**Arachidonate--CoA ligase (slc27a4), Danio rerio**

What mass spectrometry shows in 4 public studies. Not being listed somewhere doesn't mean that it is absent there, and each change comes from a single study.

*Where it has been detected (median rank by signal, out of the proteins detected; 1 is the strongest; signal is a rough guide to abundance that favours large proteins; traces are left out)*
gastrointestinal tract — no. 300 of 1700 (1 study)
PAC2 cells — no. 1300 of 6400 (1 study)
larva — no. 1600 of 6000 (1 study)
larval trunk — no. 3100 of 5700 (1 study)